PC O-16:2_18:0

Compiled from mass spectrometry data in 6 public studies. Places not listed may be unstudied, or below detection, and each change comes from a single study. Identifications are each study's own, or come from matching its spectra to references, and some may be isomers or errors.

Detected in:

* tongue (Homo sapiens) — 1 study
* superior frontal grey matter (Homo sapiens) — 1 study
* superior frontal white matter (Homo sapiens) — 1 study
* superior parietal grey matter (Homo sapiens) — 1 study
* superior parietal white matter (Homo sapiens) — 1 study
* HCT116 spheroids (Homo sapiens) — 1 study
* HT-29 spheroids (Homo sapiens) — 1 study
* PANC-1 cells (Homo sapiens) — 1 study
* MIA PaCa-2 cells (Homo sapiens) — 1 study
* adipocyte spheroids (Homo sapiens) — 1 study
* bone marrow-derived macrophages (Mus musculus) — 1 study

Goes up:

* human HCT 116 colorectal cancer spheroids | cerulenin (IC50, 48 h) vs control | 2.5x (n=5)

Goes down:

* bone marrow-derived macrophages from mice | LPS plus IFNγ vs untreated | 1.8x (n=4)
* human MiaPaCa2 pancreatic cancer cells | gemcitabine-resistant vs control | 1.8x (n=3)